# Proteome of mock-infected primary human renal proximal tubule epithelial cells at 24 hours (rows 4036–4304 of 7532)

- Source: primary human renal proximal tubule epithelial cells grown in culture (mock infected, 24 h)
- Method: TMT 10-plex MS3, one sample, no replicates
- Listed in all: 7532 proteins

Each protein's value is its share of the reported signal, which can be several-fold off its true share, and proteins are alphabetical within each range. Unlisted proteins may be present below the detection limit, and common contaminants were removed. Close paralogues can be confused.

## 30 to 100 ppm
- ACOX3 – Peroxisomal acyl-coenzyme A oxidase 3
- ADISSP – Adipose-secreted signaling protein
- AGPAT3 – 1-acyl-sn-glycerol-3-phosphate acyltransferase gamma
- AKAP10 – A-kinase anchor protein 10, mitochondrial
- ALAS1 – 5-aminolevulinate synthase, non-specific, mitochondrial
- ALG11 – GDP-Man:Man(3)GlcNAc(2)-PP-Dol alpha-1,2-mannosyltransferase
- ALG5 – Dolichyl-phosphate beta-glucosyltransferase
- ANKRD11 – Ankyrin repeat domain-containing protein 11
- APOOL – MICOS complex subunit MIC27
- ARFGEF3 – Brefeldin A-inhibited guanine nucleotide-exchange protein 3
- ARHGEF17 – Rho guanine nucleotide exchange factor 17
- ARHGEF18 – Rho guanine nucleotide exchange factor 18
- ARID4B – AT-rich interactive domain-containing protein 4B
- ARL2 – ADP-ribosylation factor-like protein 2
- ARL8A – ADP-ribosylation factor-like protein 8A
- ARPIN – Arpin
- AS3MT – Arsenite methyltransferase
- ASPSCR1 – Tether containing UBX domain for GLUT4
- ATG3 – Ubiquitin-like-conjugating enzyme ATG3
- ATL2 – Atlastin-2
- ATP5MG – ATP synthase F(0) complex subunit g, mitochondrial
- BCL10 – B-cell lymphoma/leukemia 10
- BET1 – BET1 homolog
- BIVM-ERCC5 – DNA excision repair protein ERCC-5
- BLTP2 – Bridge-like lipid transfer protein family member 2
- BRCC3 – Lys-63-specific deubiquitinase BRCC36
- BRK1 – Protein BRICK1
- BUB1B – Mitotic checkpoint serine/threonine-protein kinase BUB1 beta
- CABIN1 – Calcineurin-binding protein cabin-1
- CACUL1 – CDK2-associated and cullin domain-containing protein 1
- CAMKK2 – Calcium/calmodulin-dependent protein kinase kinase 2
- CASKIN2 – Caskin-2
- CBL – E3 ubiquitin-protein ligase CBL
- CCDC134 – Coiled-coil domain-containing protein 134
- CCNB1 – G2/mitotic-specific cyclin-B1
- CCNL2 – Cyclin-L2
- CD40 – Tumor necrosis factor receptor superfamily member 5
- CDC20 – Cell division cycle protein 20 homolog
- CENPH – Centromere protein H
- CEP85 – Centrosomal protein of 85 kDa
- CFAP298 – Cilia- and flagella-associated protein 298
- CHD1L – Chromodomain-helicase-DNA-binding protein 1-like
- CHDH – Choline dehydrogenase, mitochondrial
- CHM – Rab proteins geranylgeranyltransferase component A 1
- CHMP5 – Charged multivesicular body protein 5
- CIAO2B – Cytosolic iron-sulfur assembly component 2B
- CIAO3 – Cytosolic iron-sulfur assembly component 3
- CIZ1 – Cip1-interacting zinc finger protein
- CKAP2 – Cytoskeleton-associated protein 2
- CLYBL – Citramalyl-CoA lyase, mitochondrial
- CNPY3 – Protein canopy homolog 3
- CNPY4 – Protein canopy homolog 4
- CNRIP1 – CB1 cannabinoid receptor-interacting protein 1
- CPNE2 – Copine-2
- CPNE8 – Copine-8
- CRIM1 – Cysteine-rich motor neuron 1 protein
- CRKL – Crk-like protein
- CSNK1G1 – Casein kinase I isoform gamma-1
- CXADR – Coxsackievirus and adenovirus receptor
- DCPS – m7GpppX diphosphatase
- DIXDC1 – Dixin
- DLG3 – Disks large homolog 3
- DNAAF5 – Dynein axonemal assembly factor 5
- DNAJA4 – DnaJ homolog subfamily A member 4
- DNAJC1 – DnaJ homolog subfamily C member 1
- DOCK6 – Dedicator of cytokinesis protein 6
- DOCK9 – Dedicator of cytokinesis protein 9
- DPF2 – Zinc finger protein ubi-d4
- DPM1 – Dolichol-phosphate mannosyltransferase subunit 1
- DVL1 – Segment polarity protein dishevelled homolog DVL-1
- EIPR1 – EARP and GARP complex-interacting protein 1
- EMC2 – ER membrane protein complex subunit 2
- EMD – Emerin
- ESRP1 – Epithelial splicing regulatory protein 1
- EXOSC2 – Exosome complex component RRP4
- EXOSC8 – Exosome complex component RRP43
- FAHD2A – Oxaloacetate tautomerase FAHD2A, mitochondrial
- FAM120C – Constitutive coactivator of PPAR-gamma-like protein 2
- FAM76B – Protein FAM76B
- FARP2 – FERM, ARHGEF and pleckstrin domain-containing protein 2
- FBH1 – F-box DNA helicase 1
- FBXL20 – F-box/LRR-repeat protein 20
- FKBP11 – Peptidyl-prolyl cis-trans isomerase FKBP11
- FPGT – Fucose-1-phosphate guanylyltransferase
- FTL – Ferritin light chain
- FUNDC2 – FUN14 domain-containing protein 2
- GATD1 – Glutamine amidotransferase-like class 1 domain-containing protein 1
- GBP3 – Guanylate-binding protein 3
- GDF15 – Growth/differentiation factor 15
- GHDC – GH3 domain-containing protein
- GLT8D1 – Glycosyltransferase 8 domain-containing protein 1
- GLTP – Glycolipid transfer protein
- GLUL – Glutamine synthetase
- GOLM2 – Protein GOLM2
- GPC6 – Glypican-6
- GPD1L – Glycerol-3-phosphate dehydrogenase 1-like protein
- GRB14 – Growth factor receptor-bound protein 14
- GUK1 – Guanylate kinase
- HARS2 – Histidine--tRNA ligase, mitochondrial
- HAUS4 – HAUS augmin-like complex subunit 4
- HNMT – Histamine N-methyltransferase
- HSD17B12 – Very-long-chain 3-oxoacyl-CoA reductase
- HSD17B8 – (3R)-3-hydroxyacyl-CoA dehydrogenase
- IFRD2 – Interferon-related developmental regulator 2
- IFT140 – Intraflagellar transport protein 140 homolog
- INA – Alpha-internexin
- INTS12 – Integrator complex subunit 12
- IPO8 – Importin-8
- IRF2 – Interferon regulatory factor 2
- IRF3 – Interferon regulatory factor 3
- ISG15 – Ubiquitin-like protein ISG15
- ITM2B – Integral membrane protein 2B
- LAMTOR5 – Ragulator complex protein LAMTOR5
- LGMN – Legumain
- LIG4 – DNA ligase 4
- LIN7A – Protein lin-7 homolog A
- LIPA – Lysosomal acid lipase/cholesteryl ester hydrolase
- LSM1 – U6 snRNA-associated Sm-like protein LSm1
- LTBP3 – Latent-transforming growth factor beta-binding protein 3
- LYPLA1 – Acyl-protein thioesterase 1
- LZIC – Protein LZIC
- LZTR1 – Leucine-zipper-like transcriptional regulator 1
- M6PR – Cation-dependent mannose-6-phosphate receptor
- MAP3K2 – Mitogen-activated protein kinase kinase kinase 2
- MASTL – Serine/threonine-protein kinase greatwall
- MBOAT7 – Membrane-bound acylglycerophosphatidylinositol O-acyltransferase MBOAT7
- MCUR1 – Mitochondrial calcium uniporter regulator 1
- MED13L – Mediator of RNA polymerase II transcription subunit 13-like
- METTL14 – N(6)-adenosine-methyltransferase non-catalytic subunit METTL14
- MFF – Mitochondrial fission factor
- MGMT – Methylated-DNA--protein-cysteine methyltransferase
- MIB1 – E3 ubiquitin-protein ligase MIB1
- MID1 – E3 ubiquitin-protein ligase Midline-1
- MOB4 – MOB-like protein phocein
- MORF4L1 – Mortality factor 4-like protein 1
- MPG – DNA-3-methyladenine glycosylase
- MRPS18A – Large ribosomal subunit protein mL66
- MRPS34 – 28S ribosomal protein S34, mitochondrial
- MSTO1 – Protein misato homolog 1
- MT-CO2 – Cytochrome c oxidase subunit 2
- MTMR9 – Myotubularin-related protein 9
- MTO1 – 5-taurinomethyluridine-[tRNA] synthase subunit MTO1, mitochondrial
- NAA50 – N-alpha-acetyltransferase 50
- NCOA7 – Nuclear receptor coactivator 7
- NDRG3 – Protein NDRG3
- NDUFAB1 – Acyl carrier protein, mitochondrial
- NEB – Nebulin
- NEBL – Nebulette
- NENF – Neudesin
- NFKBIB – NF-kappa-B inhibitor beta
- NGDN – Neuroguidin
- NIF3L1 – NIF3-like protein 1
- NSA2 – Ribosome biogenesis protein NSA2 homolog
- NUDT21 – Cleavage and polyadenylation specificity factor subunit 5
- OSBPL1A – Oxysterol-binding protein-related protein 1
- OVCA2 – Esterase OVCA2
- PADI2 – Protein-arginine deiminase type-2
- PAFAH1B2 – Platelet-activating factor acetylhydrolase IB subunit alpha2
- PAFAH1B3 – Platelet-activating factor acetylhydrolase IB subunit alpha1
- PAIP1 – Polyadenylate-binding protein-interacting protein 1
- PAK3 – Serine/threonine-protein kinase PAK 3
- PDE4D – 3',5'-cyclic-AMP phosphodiesterase 4D
- PDPR – Pyruvate dehydrogenase phosphatase regulatory subunit, mitochondrial
- PGRMC1 – Membrane-associated progesterone receptor component 1
- PITPNC1 – Cytoplasmic phosphatidylinositol transfer protein 1
- PNPLA8 – Calcium-independent phospholipase A2-gamma
- POLE2 – DNA polymerase epsilon subunit 2
- POLL – DNA polymerase lambda
- POLR3E – DNA-directed RNA polymerase III subunit RPC5
- POLRMT – DNA-directed RNA polymerase, mitochondrial
- PPCS – Phosphopantothenate--cysteine ligase
- PPP2CA – Serine/threonine-protein phosphatase 2A catalytic subunit alpha isoform
- PQBP1 – Polyglutamine-binding protein 1
- PRIM1 – DNA primase small subunit
- PRKACB – cAMP-dependent protein kinase catalytic subunit beta
- PRKAR1B – cAMP-dependent protein kinase type I-beta regulatory subunit
- PRKCE – Protein kinase C epsilon type
- PRMT9 – Protein arginine N-methyltransferase 9
- PRUNE2 – Protein prune homolog 2
- PTCD2 – Pentatricopeptide repeat-containing protein 2, mitochondrial
- PYM1 – Partner of Y14 and mago
- RAB15 – Ras-related protein Rab-15
- RAB20 – Ras-related protein Rab-20
- RAB2B – Ras-related protein Rab-2B
- RAB6A – Ras-related protein Rab-6A
- RABGGTA – Geranylgeranyl transferase type-2 subunit alpha
- RAP1GAP2 – Rap1 GTPase-activating protein 2
- RBIS – Ribosomal biogenesis factor
- RBM34 – RNA-binding protein 34
- RBM5 – RNA-binding protein 5
- RIN2 – Ras and Rab interactor 2
- RMND1 – Required for meiotic nuclear division protein 1 homolog
- RNF113A – E3 ubiquitin-protein ligase RNF113A
- RPP38 – Ribonuclease P protein subunit p38
- RSRC1 – Serine/Arginine-related protein 53
- SAMD4B – Protein Smaug homolog 2
- SEC11A – Signal peptidase complex catalytic subunit SEC11A
- SEC14L1 – SEC14-like protein 1
- SERPINB9 – Serpin B9
- SETD1A – Histone-lysine N-methyltransferase SETD1A
- SFXN2 – Sideroflexin-2
- SH3BP2 – SH3 domain-binding protein 2
- SH3D19 – SH3 domain-containing protein 19
- SH3RF1 – E3 ubiquitin-protein ligase SH3RF1
- SKA1 – SKA complex subunit 1
- SLC25A10 – Mitochondrial dicarboxylate carrier
- SLC39A6 – Zinc transporter ZIP6
- SNRPB – Small nuclear ribonucleoprotein-associated proteins B and B'
- SNX17 – Sorting nexin-17
- SOWAHC – Ankyrin repeat domain-containing protein SOWAHC
- SPATA20 – Spermatogenesis-associated protein 20
- SPC24 – Kinetochore protein Spc24
- SPCS3 – Signal peptidase complex subunit 3
- SPG21 – Maspardin
- SPPL2A – Signal peptide peptidase-like 2A
- SPRY4 – Protein sprouty homolog 4
- SPRYD4 – SPRY domain-containing protein 4
- SRP19 – Signal recognition particle 19 kDa protein
- SRPK2 – SRSF protein kinase 2
- STMN3 – Stathmin-3
- STRBP – Spermatid perinuclear RNA-binding protein
- STX17 – Syntaxin-17
- STX4 – Syntaxin-4
- STX5 – Syntaxin-5
- SULT1C2 – Sulfotransferase 1C2
- TAGLN3 – Transgelin-3
- TAP2 – Antigen peptide transporter 2
- TAPBP – Tapasin
- TBC1D10B – TBC1 domain family member 10B
- TBCEL – Tubulin-specific chaperone cofactor E-like protein
- TCEAL1 – Transcription elongation factor A protein-like 1
- TCF25 – Ribosome quality control complex subunit TCF25
- TEFM – Transcription elongation factor, mitochondrial
- TFCP2L1 – Transcription factor CP2-like protein 1
- TLK1 – Serine/threonine-protein kinase tousled-like 1
- TMEM109 – Voltage-gated monoatomic cation channel TMEM109
- TMEM126B – Complex I assembly factor TMEM126B, mitochondrial
- TMEM43 – Transmembrane protein 43
- TMEM87A – Transmembrane protein 87A
- TOM1L1 – TOM1-like protein 1
- TRDMT1 – tRNA (cytosine(38)-C(5))-methyltransferase
- TRIM22 – E3 ubiquitin-protein ligase TRIM22
- TRIR – Telomerase RNA component interacting RNase
- TSTD1 – Thiosulfate:glutathione sulfurtransferase
- TTC21B – Tetratricopeptide repeat protein 21B
- TXNDC17 – Thioredoxin domain-containing protein 17
- UBE2Q1 – Ubiquitin-conjugating enzyme E2 Q1
- UBE3C – Ubiquitin-protein ligase E3C
- UBL4A – Ubiquitin-like protein 4A
- UBL7 – Ubiquitin-like protein 7
- UBXN6 – UBX domain-containing protein 6
- UFC1 – Ubiquitin-fold modifier-conjugating enzyme 1
- UGT1A9 – UDP-glucuronosyltransferase 1A9
- UGT8 – 2-hydroxyacylsphingosine 1-beta-galactosyltransferase
- UQCRQ – Cytochrome b-c1 complex subunit 8
- USP28 – Ubiquitin carboxyl-terminal hydrolase 28
- VRK3 – Serine/threonine-protein kinase VRK3
- WASF1 – Actin-binding protein WASF1
- WASHC3 – WASH complex subunit 3
- WRN – Bifunctional 3'-5' exonuclease/ATP-dependent helicase WRN
- WTAP – Pre-mRNA-splicing regulator WTAP
- XDH – Xanthine dehydrogenase/oxidase
- XPNPEP3 – Xaa-Pro aminopeptidase 3
- YIPF4 – Protein YIPF4
- ZBTB21 – Zinc finger and BTB domain-containing protein 21
- ZC3HC1 – Zinc finger C3HC-type protein 1
- ZNF280D – Zinc finger protein 280D
- ZNF512 – Zinc finger protein 512
- ZNG1E – Zinc-regulated GTPase metalloprotein activator 1E